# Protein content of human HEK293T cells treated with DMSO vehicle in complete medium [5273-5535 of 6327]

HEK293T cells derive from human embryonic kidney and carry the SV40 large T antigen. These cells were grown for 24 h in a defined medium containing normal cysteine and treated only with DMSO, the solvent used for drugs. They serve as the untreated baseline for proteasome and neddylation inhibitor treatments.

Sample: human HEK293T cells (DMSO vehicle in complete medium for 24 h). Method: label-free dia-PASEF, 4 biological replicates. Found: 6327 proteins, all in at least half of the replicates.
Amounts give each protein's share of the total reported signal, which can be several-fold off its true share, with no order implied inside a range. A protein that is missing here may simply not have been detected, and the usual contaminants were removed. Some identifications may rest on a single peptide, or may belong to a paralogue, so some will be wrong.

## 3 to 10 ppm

| symbol | protein id | protein |
| --- | --- | --- |
| ACAA1 | P09110 | 3-ketoacyl-CoA thiolase, peroxisomal |
| ACTN2 | P35609 | Alpha-actinin-2 |
| ADGRL1 | O94910 | Adhesion G protein-coupled receptor L1 |
| AGPS | O00116 | Alkyldihydroxyacetonephosphate synthase, peroxisomal |
| ALDH5A1 | P51649 | Succinate-semialdehyde dehydrogenase, mitochondrial |
| ALKBH3 | Q96Q83 | Alpha-ketoglutarate-dependent dioxygenase alkB homolog 3 |
| ANKRD46 | Q86W74 | Ankyrin repeat domain-containing protein 46 |
| AP2M1 | Q96CW1 | AP-2 complex subunit mu |
| ARF6 | P62330 | ADP-ribosylation factor 6 |
| ARHGAP1 | Q07960 | Rho GTPase-activating protein 1 |
| ARHGAP5 | Q13017 | Rho GTPase-activating protein 5 |
| ARVCF | O00192 | Splicing regulator ARVCF |
| ASAH1 | Q13510 | Acid ceramidase |
| ATF6 | P18850 | Cyclic AMP-dependent transcription factor ATF-6 alpha |
| ATP11C | Q8NB49 | Phospholipid-transporting ATPase IG |
| ATP6V1H | Q9UI12 | V-type proton ATPase subunit H |
| ATRAID | Q6UW56 | All-trans retinoic acid-induced differentiation factor |
| ATXN3 | P54252 | Ataxin-3 |
| ATXN7L1 | Q9ULK2 | Ataxin-7-like protein 1 |
| AUP1 | Q9Y679 | Lipid droplet-regulating VLDL assembly factor AUP1 |
| BAHCC1 | Q9P281 | BAH and coiled-coil domain-containing protein 1 |
| BAZ2B | Q9UIF8 | Bromodomain adjacent to zinc finger domain protein 2B |
| BCL2L1 | Q07817 | Bcl-2-like protein 1 |
| BICRAL | Q6AI39 | BRD4-interacting chromatin-remodeling complex-associated protein-like |
| BLOC1S6 | Q9UL45 | Biogenesis of lysosome-related organelles complex 1 subunit 6 |
| BPNT2 | Q9NX62 | Golgi-resident adenosine 3',5'-bisphosphate 3'-phosphatase |
| BRD1 | O95696 | Bromodomain-containing protein 1 |
| CAMKK1 | Q8N5S9 | Calcium/calmodulin-dependent protein kinase kinase 1 |
| CCDC122 | Q5T0U0 | Coiled-coil domain-containing protein 122 |
| CCDC136 | Q96JN2 | Coiled-coil domain-containing protein 136 |
| CCDC18 | Q5T9S5 | Coiled-coil domain-containing protein 18 |
| CCDC51 | Q96ER9 | Mitochondrial potassium channel |
| CDK7 | P50613 | Cyclin-dependent kinase 7 |
| CHD2 | O14647 | Chromodomain-helicase-DNA-binding protein 2 |
| CINP | Q9BW66 | Cyclin-dependent kinase 2-interacting protein |
| CLCN3 | P51790 | H(+)/Cl(-) exchange transporter 3 |
| CLP1 | Q92989 | Polyribonucleotide 5'-hydroxyl-kinase Clp1 |
| CNNM3 | Q8NE01 | Metal transporter CNNM3 |
| CNNM4 | Q6P4Q7 | Metal transporter CNNM4 |
| CNST | Q6PJW8 | Consortin |
| CPSF1 | Q10570 | Cleavage and polyadenylation specificity factor subunit 1 |
| CTSZ | Q9UBR2 | Cathepsin Z |
| CTU1 | Q7Z7A3 | Cytoplasmic tRNA 2-thiolation protein 1 |
| CUTC | Q9NTM9 | Copper homeostasis protein cutC homolog |
| CYSTM1 | Q9H1C7 | Cysteine-rich and transmembrane domain-containing protein 1 |
| DBF4 | Q9UBU7 | Protein DBF4 homolog A |
| DCAF8 | Q5TAQ9 | DDB1- and CUL4-associated factor 8 |
| DDR2 | Q16832 | Discoidin domain-containing receptor 2 |
| DDX59 | Q5T1V6 | Probable ATP-dependent RNA helicase DDX59 |
| DESI2 | Q9BSY9 | Deubiquitinase DESI2 |
| DHX29 | Q7Z478 | ATP-dependent RNA helicase DHX29 |
| DIMT1 | Q9UNQ2 | Dimethyladenosine transferase |
| DNPEP | Q9ULA0 | Aspartyl aminopeptidase |
| DOK1 | Q99704 | Docking protein 1 |
| DROSHA | Q9NRR4 | Ribonuclease 3 |
| DUS2 | Q9NX74 | tRNA-dihydrouridine(20) synthase [NAD(P)+]-like |
| DZIP1 | Q86YF9 | Cilium assembly protein DZIP1 |
| EBP | Q15125 | 3-beta-hydroxysteroid-Delta(8),Delta(7)-isomerase |
| EFL1 | Q7Z2Z2 | Elongation factor-like GTPase 1 |
| ELMO2 | Q96JJ3 | Engulfment and cell motility protein 2 |
| ELP5 | Q8TE02 | Elongator complex protein 5 |
| EMC1 | Q8N766 | ER membrane protein complex subunit 1 |
| EXOC4 | Q96A65 | Exocyst complex component 4 |
| FAM118B | Q9BPY3 | Protein FAM118B |
| FAM229B | Q4G0N7 | Protein FAM229B |
| FANCD2 | Q9BXW9 | Fanconi anemia group D2 protein |
| FCHO2 | Q0JRZ9 | F-BAR domain only protein 2 |
| FCHSD2 | O94868 | F-BAR and double SH3 domains protein 2 |
| FXYD5 | Q96DB9 | FXYD domain-containing ion transport regulator 5 |
| FZR1 | Q9UM11 | Fizzy-related protein homolog |
| GALNT1 | Q10472 | Polypeptide N-acetylgalactosaminyltransferase 1 |
| GALT | P07902 | Galactose-1-phosphate uridylyltransferase |
| GBA1 | P04062 | Lysosomal acid glucosylceramidase |
| GGPS1 | O95749 | Geranylgeranyl pyrophosphate synthase |
| GIPC2 | Q8TF65 | PDZ domain-containing protein GIPC2 |
| GLI2 | P10070 | Zinc finger protein GLI2 |
| GMEB2 | Q9UKD1 | Glucocorticoid modulatory element-binding protein 2 |
| GNA11 | P29992 | Guanine nucleotide-binding protein subunit alpha-11 |
| GNAI2 | P04899 | Guanine nucleotide-binding protein G(i) subunit alpha-2 |
| GNB1L | Q9BYB4 | Guanine nucleotide-binding protein subunit beta-like protein 1 |
| GNG2 | P59768 | Guanine nucleotide-binding protein G(I)/G(S)/G(O) subunit gamma-2 |
| GOLGA7 | Q7Z5G4 | Golgin subfamily A member 7 |
| GPC3 | P51654 | Glypican-3 |
| GPR107 | Q5VW38 | Protein GPR107 |
| GPRIN3 | Q6ZVF9 | G protein-regulated inducer of neurite outgrowth 3 |
| GPSM2 | P81274 | G-protein-signaling modulator 2 |
| GPX1 | P07203 | Glutathione peroxidase 1 |
| HDAC7 | Q8WUI4 | Histone deacetylase 7 |
| HERPUD1 | Q15011 | Homocysteine-responsive endoplasmic reticulum-resident ubiquitin-like domain member 1 protein |
| HINT3 | Q9NQE9 | Adenosine 5'-monophosphoramidase HINT3 |
| HIVEP1 | P15822 | Zinc finger protein 40 |
| HRAS | P01112 | GTPase HRas |
| HSPA12A | O43301 | Heat shock 70 kDa protein 12A |
| IL6ST | P40189 | Interleukin-6 receptor subunit beta |
| INTS11 | Q5TA45 | Integrator complex subunit 11 |
| IRF2 | P14316 | Interferon regulatory factor 2 |
| ITGA4 | P13612 | Integrin alpha-4 |
| ITGAV | P06756 | Integrin alpha-V |
| JAZF1 | Q86VZ6 | Juxtaposed with another zinc finger protein 1 |
| KANSL3 | Q9P2N6 | KAT8 regulatory NSL complex subunit 3 |
| KCTD20 | Q7Z5Y7 | BTB/POZ domain-containing protein KCTD20 |
| KIF1B | O60333 | Kinesin-like protein KIF1B |
| KIF20A | O95235 | Kinesin-like protein KIF20A |
| KLHDC4 | Q8TBB5 | Kelch domain-containing protein 4 |
| LANCL2 | Q9NS86 | LanC-like protein 2 |
| LARP1B | Q659C4 | La-related protein 1B |
| LRRC1 | Q9BTT6 | Leucine-rich repeat-containing protein 1 |
| LSG1 | Q9H089 | Large subunit GTPase 1 homolog |
| LYPLAL1 | Q5VWZ2 | Lysophospholipase-like protein 1 |
| MAP4K5 | Q9Y4K4 | Mitogen-activated protein kinase kinase kinase kinase 5 |
| MAPKAPK2 | P49137 | MAP kinase-activated protein kinase 2 |
| MARCHF5 | Q9NX47 | E3 ubiquitin-protein ligase MARCHF5 |
| MAST2 | Q6P0Q8 | Microtubule-associated serine/threonine-protein kinase 2 |
| MBIP | Q9NS73 | MAP3K12-binding inhibitory protein 1 |
| MCL1 | Q07820 | Induced myeloid leukemia cell differentiation protein Mcl-1 |
| MED20 | Q9H944 | Mediator of RNA polymerase II transcription subunit 20 |
| MEGF9 | Q9H1U4 | Multiple epidermal growth factor-like domains protein 9 |
| MEIS2 | O14770 | Homeobox protein Meis2 |
| MEIS3P2 | A8K0S8 | Putative homeobox protein Meis3-like 2 |
| METTL26 | Q96S19 | Methyltransferase-like 26 |
| MLLT6 | P55198 | Protein AF-17 |
| MMADHC | Q9H3L0 | Cobalamin trafficking protein CblD |
| MMUT | P22033 | Methylmalonyl-CoA mutase, mitochondrial |
| MOCS3 | O95396 | Adenylyltransferase and sulfurtransferase MOCS3 |
| MOV10 | Q9HCE1 | Helicase MOV-10 |
| MOXD1 | Q6UVY6 | DBH-like monooxygenase protein 1 |
| MTMR14 | Q8NCE2 | Phosphatidylinositol-3,5-bisphosphate 3-phosphatase MTMR14 |
| MTR | Q99707 | Methionine synthase |
| MTSS2 | Q765P7 | Protein MTSS 2 |
| MVK | Q03426 | Mevalonate kinase |
| MYSM1 | Q5VVJ2 | Deubiquitinase MYSM1 |
| NAA40 | Q86UY6 | N-alpha-acetyltransferase 40 |
| NBPF9 | P0DPF3 | NBPF family member NBPF9 |
| NBR1 | Q14596 | Next to BRCA1 gene 1 protein |
| NCR3LG1 | Q68D85 | Natural cytotoxicity triggering receptor 3 ligand 1 |
| NDUFS7 | O75251 | NADH dehydrogenase [ubiquinone] iron-sulfur protein 7, mitochondrial |
| NEPRO | Q6NW34 | Nucleolus and neural progenitor protein |
| NEURL4 | Q96JN8 | Neuralized-like protein 4 |
| NFKB1 | P19838 | Nuclear factor NF-kappa-B p105 subunit |
| NKX2-5 | P52952 | Homeobox protein Nkx-2.5 |
| NOC4L | Q9BVI4 | Nucleolar complex protein 4 homolog |
| NOVA2 | Q9UNW9 | RNA-binding protein Nova-2 |
| NR2F2 | P24468 | COUP transcription factor 2 |
| NT5C3A | Q9H0P0 | Cytosolic 5'-nucleotidase 3A |
| NT5C3B | Q969T7 | 7-methylguanosine phosphate-specific 5'-nucleotidase |
| NUDT2 | P50583 | Bis(5'-nucleosyl)-tetraphosphatase [asymmetrical] |
| NUP188 | Q5SRE5 | Nucleoporin NUP188 |
| NUS1 | Q96E22 | Dehydrodolichyl diphosphate synthase complex subunit NUS1 |
| OCC1 | Q8TAD7 | Overexpressed in colon carcinoma 1 protein |
| ONECUT2 | O95948 | One cut domain family member 2 |
| OPA1 | O60313 | Dynamin-like GTPase OPA1, mitochondrial |
| ORC6 | Q9Y5N6 | Origin recognition complex subunit 6 |
| PAN3 | Q58A45 | PAN2-PAN3 deadenylation complex subunit PAN3 |
| PANK4 | Q9NVE7 | 4'-phosphopantetheine phosphatase |
| PARVA | Q9NVD7 | Alpha-parvin |
| PAXIP1 | Q6ZW49 | PAX-interacting protein 1 |
| PBRM1 | Q86U86 | Protein polybromo-1 |
| PDPK1 | O15530 | 3-phosphoinositide-dependent protein kinase 1 |
| PGBD1 | Q96JS3 | PiggyBac transposable element-derived protein 1 |
| PHKG2 | P15735 | Phosphorylase b kinase gamma catalytic chain, liver/testis isoform |
| PIP4K2A | P48426 | Phosphatidylinositol 5-phosphate 4-kinase type-2 alpha |
| PLPP6 | Q8IY26 | Polyisoprenoid diphosphate/phosphate phosphohydrolase PLPP6 |
| POLD4 | Q9HCU8 | DNA polymerase delta subunit 4 |
| POLR3A | O14802 | DNA-directed RNA polymerase III subunit RPC1 |
| PPCDC | Q96CD2 | Phosphopantothenoylcysteine decarboxylase |
| PPM1D | O15297 | Protein phosphatase 1D |
| PRKACA | P17612 | cAMP-dependent protein kinase catalytic subunit alpha |
| PRKCI | P41743 | Protein kinase C iota type |
| PRR15 | Q8IV56 | Proline-rich protein 15 |
| PSEN1 | P49768 | Presenilin-1 |
| PTGR2 | Q8N8N7 | Prostaglandin reductase 2 |
| PTP4A1 | Q93096 | Protein tyrosine phosphatase type IVA 1 |
| PTP4A2 | Q12974 | Protein tyrosine phosphatase type IVA 2 |
| PTPN14 | Q15678 | Tyrosine-protein phosphatase non-receptor type 14 |
| PUDP | Q08623 | Pseudouridine-5'-phosphatase |
| PWWP3A | Q2TAK8 | PWWP domain-containing DNA repair factor 3A |
| QTRT2 | Q9H974 | Queuine tRNA-ribosyltransferase accessory subunit 2 |
| RAB5B | P61020 | Ras-related protein Rab-5B |
| RABAC1 | Q9UI14 | Prenylated Rab acceptor protein 1 |
| RBP1 | P09455 | Retinol-binding protein 1 |
| RILPL2 | Q969X0 | RILP-like protein 2 |
| RMDN3 | Q96TC7 | Regulator of microtubule dynamics protein 3 |
| RNF41 | Q9H4P4 | E3 ubiquitin-protein ligase NRDP1 |
| ROR2 | Q01974 | Tyrosine-protein kinase transmembrane receptor ROR2 |
| RP2 | O75695 | Protein XRP2 |
| RPF1 | Q9H9Y2 | Ribosome production factor 1 |
| RPP38 | P78345 | Ribonuclease P protein subunit p38 |
| RRAS2 | P62070 | Ras-related protein R-Ras2 |
| RRP7A | Q9Y3A4 | Ribosomal RNA-processing protein 7 homolog A |
| RTCA | O00442 | RNA 3'-terminal phosphate cyclase |
| SAMD11 | Q96NU1 | Sterile alpha motif domain-containing protein 11 |
| SCAPER | Q9BY12 | S phase cyclin A-associated protein in the endoplasmic reticulum |
| SCCPDH | Q8NBX0 | Saccharopine dehydrogenase-like oxidoreductase |
| SEH1L | Q96EE3 | Nucleoporin SEH1 |
| SELENOI | Q9C0D9 | Ethanolaminephosphotransferase 1 |
| SENP2 | Q9HC62 | Sentrin-specific protease 2 |
| SERPINE2 | P07093 | Glia-derived nexin |
| SEZ6L2 | Q6UXD5 | Seizure 6-like protein 2 |
| SH3GL3 | Q99963 | Endophilin-A3 |
| SINHCAF | Q9NP50 | SIN3-HDAC complex-associated factor |
| SLC25A11 | Q02978 | Mitochondrial 2-oxoglutarate/malate carrier protein |
| SLC35F6 | Q8N357 | Solute carrier family 35 member F6 |
| SLC39A1 | Q9NY26 | Zinc transporter ZIP1 |
| SLC7A6 | Q92536 | Y+L amino acid transporter 2 |
| SLC9A1 | P19634 | Sodium/hydrogen exchanger 1 |
| SMAD4 | Q13485 | Mothers against decapentaplegic homolog 4 |
| SNAP47 | Q5SQN1 | Synaptosomal-associated protein 47 |
| SNF8 | Q96H20 | Vacuolar-sorting protein SNF8 |
| SNTB1 | Q13884 | Beta-1-syntrophin |
| SNX21 | Q969T3 | Sorting nexin-21 |
| SP8 | Q8IXZ3 | Transcription factor Sp8 |
| SPPL2A | Q8TCT8 | Signal peptide peptidase-like 2A |
| SPR | P35270 | Sepiapterin reductase |
| STC2 | O76061 | Stanniocalcin-2 |
| STON1 | Q9Y6Q2 | Stonin-1 |
| STX16 | O14662 | Syntaxin-16 |
| STXBP1 | P61764 | Syntaxin-binding protein 1 |
| SUCO | Q9UBS9 | SUN domain-containing ossification factor |
| SUPT20H | Q8NEM7 | Transcription factor SPT20 homolog |
| SUPT7L | O94864 | STAGA complex 65 subunit gamma |
| SV2A | Q7L0J3 | Synaptic vesicle glycoprotein 2A |
| TARS3 | A2RTX5 | Threonine--tRNA ligase 2, cytoplasmic |
| TBCEL | Q5QJ74 | Tubulin-specific chaperone cofactor E-like protein |
| TCF7 | P36402 | Transcription factor 7 |
| TELO2 | Q9Y4R8 | Telomere length regulation protein TEL2 homolog |
| THAP3 | Q8WTV1 | THAP domain-containing protein 3 |
| THAP4 | Q8WY91 | Peroxynitrite isomerase THAP4 |
| TMED7 | Q9Y3B3 | Transmembrane emp24 domain-containing protein 7 |
| TMEM230 | Q96A57 | Transmembrane protein 230 |
| TMEM43 | Q9BTV4 | Transmembrane protein 43 |
| TNPO2 | O14787 | Transportin-2 |
| TPRKB | Q9Y3C4 | EKC/KEOPS complex subunit TPRKB |
| TRAF2 | Q12933 | TNF receptor-associated factor 2 |
| TRERF1 | Q96PN7 | Transcriptional-regulating factor 1 |
| TRIM26 | Q12899 | Tripartite motif-containing protein 26 |
| TRMT61A | Q96FX7 | tRNA (adenine(58)-N(1))-methyltransferase catalytic subunit TRMT61A |
| TRNT1 | Q96Q11 | CCA tRNA nucleotidyltransferase 1, mitochondrial |
| TSPYL2 | Q9H2G4 | Testis-specific Y-encoded-like protein 2 |
| UBE3C | Q15386 | Ubiquitin-protein ligase E3C |
| USE1 | Q9NZ43 | Vesicle transport protein USE1 |
| USP48 | Q86UV5 | Ubiquitin carboxyl-terminal hydrolase 48 |
| UTP11 | Q9Y3A2 | Probable U3 small nucleolar RNA-associated protein 11 |
| VAMP8 | Q9BV40 | Vesicle-associated membrane protein 8 |
| VPS28 | Q9UK41 | Vacuolar protein sorting-associated protein 28 homolog |
| WDR36 | Q8NI36 | WD repeat-containing protein 36 |
| WDR37 | Q9Y2I8 | WD repeat-containing protein 37 |
| WDR45 | Q9Y484 | WD repeat domain phosphoinositide-interacting protein 4 |
| WDR73 | Q6P4I2 | Integrator complex assembly factor WDR73 |
| WDR91 | A4D1P6 | WD repeat-containing protein 91 |
| YIF1A | O95070 | Protein YIF1A |
| YRDC | Q86U90 | Threonylcarbamoyl-AMP synthase |
| YTHDC2 | Q9H6S0 | 3'-5' RNA helicase YTHDC2 |
| ZBTB18 | Q99592 | Zinc finger and BTB domain-containing protein 18 |
| ZMAT5 | Q9UDW3 | Zinc finger matrin-type protein 5 |
| ZNF205 | O95201 | Transcriptional repressor RHIT |
| ZNF263 | O14978 | Zinc finger protein 263 |
| ZNF395 | Q9H8N7 | Zinc finger protein 395 |
| ZNF408 | Q9H9D4 | Zinc finger protein 408 |
| ZNF589 | Q86UQ0 | Zinc finger protein 589 |
| ZNF696 | Q9H7X3 | Zinc finger protein 696 |
| ZNF777 | Q9ULD5 | Zinc finger protein 777 |
| ZNF852 | Q6ZMS4 | Zinc finger protein 852 |
| ZXDC | Q2QGD7 | Zinc finger protein ZXDC |